Mus musculus Bok (Bcl-2-related ovarian killer protein)

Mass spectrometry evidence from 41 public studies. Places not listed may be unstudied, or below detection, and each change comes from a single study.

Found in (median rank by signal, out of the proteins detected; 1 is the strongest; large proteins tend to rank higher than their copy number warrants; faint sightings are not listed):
• colon [rank 3800 of 9400 (2 studies, 2100 to 5500)]
• thalamus [rank 4200 of 8800 (1 study)]
• gonadal white adipocytes [rank 4100 of 7600 (1 study)]
• thoracic aorta [rank 4200 of 7900 (1 study)]
• brain [rank 3800 of 6000 (3 studies, 3400 to 5400)]
• pancreas [rank 4200 of 7400 (2 studies, 3500 to 4900)]
• hippocampus [rank 4100 of 6700 (3 studies, 4000 to 4600)]
• kidney [rank 4400 of 7000 (2 studies, 3100 to 5600)]
• kidney glomerulus [rank 5000 of 8800 (1 study)]
• prefrontal cortex [rank 4300 of 6400 (1 study)]
• liver [rank 4600 of 7300 (2 studies, 3200 to 6100)]
• MIN6 cells [rank 4900 of 8300 (1 study)]
• ovary [rank 4800 of 7900 (1 study)]
• visceral adipose tissue [rank 5100 of 8700 (1 study)]
• testis [rank 5100 of 8500 (2 studies, 5000 to 5200)]
• fibroblasts [rank 5000 of 7900 (1 study)]
• cerebral cortex [rank 5200 of 7900 (2 studies, 4700 to 5600)]
• spleen [rank 5500 of 8300 (3 studies, 4400 to 6000)]
• embryonic fibroblasts [rank 5300 of 7700 (5 studies, 4600 to 6300)]
• subcutaneous adipose tissue [rank 5700 of 8700 (1 study)]
• striatum [rank 5900 of 8800 (1 study)]
• glomeruli [rank 6300 of 9700 (1 study)]
• primary neurons [rank 6300 of 9200 (1 study)]

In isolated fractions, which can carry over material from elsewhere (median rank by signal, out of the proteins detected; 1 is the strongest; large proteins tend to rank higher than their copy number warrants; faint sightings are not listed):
• brain microvessels, microvascular fragments [rank 2700 of 9100 (1 study)]

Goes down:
• lysolecithin lesion at 7 dpi vs no injection, in corpus callosum of mice: quantified only in 0 dpi control (n=4)
• lysolecithin lesion at 14 dpi vs no injection, in corpus callosum of mice: quantified only in 0 dpi control (n=5)
• 4 weeks vs 1 week of age, in kidney of C57BL/6J mice: 1.9× (n=10)
• cold (5 °C) vs thermoneutral (30 °C), 3 weeks, in liver of male C57BL/6J mice: 1.6× (n=8)

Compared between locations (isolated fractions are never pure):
• brain capillary fraction vs whole brain lysate, in Mus musculus: 4.8× higher (n=4)

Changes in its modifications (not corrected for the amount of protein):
• S8 phosphorylation (O35425): TrkC D240A;D242A knock-in vs wild type, in hippocampus of 4-week-old mice: 1.4× higher (n=4)